pinn-1 (Peptidyl-prolyl cis-trans isomerase) in Caenorhabditis elegans

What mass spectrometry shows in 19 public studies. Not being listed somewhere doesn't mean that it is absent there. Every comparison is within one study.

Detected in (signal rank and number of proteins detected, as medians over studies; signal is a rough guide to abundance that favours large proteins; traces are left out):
whole organism [#1000 of 3800 (5 studies, 800 to 2200)]
adult worm [#780 of 2100 (1 study)]
whole body [#1300 of 5100 (4 studies, 990 to 2000)]
gonad [#1000 of 2500 (1 study)]
whole animal [#1500 of 4700 (4 studies, 1000 to 1700)]
dauer larva [#1500 of 3100 (1 study)]
larva [#1600 of 3300 (1 study)]
young adult [#2100 of 5200 (2 studies, 1700 to 2500)]

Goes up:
added Sip1 vs no added chaperone — soluble fraction of lysate from non-synchronized hsp-17 deletion Caenorhabditis elegans heated at 37 °C — 1.5-fold (n=4)

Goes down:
adult day 5 vs adult day 1 — single whole adult Caenorhabditis elegans worms — 1.6-fold (n=11)
added Sip1 vs no added chaperone — insoluble fraction of lysate from non-synchronized hsp-17 deletion Caenorhabditis elegans heated at 37 °C — 2.2-fold (n=4)

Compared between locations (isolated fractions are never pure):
gonad vs intestine, single-worm tissue — Caenorhabditis elegans — 4.6-fold higher (n=6)
gonad vs intestine, tissue pooled from five worms — Caenorhabditis elegans — 7-fold higher (n=4)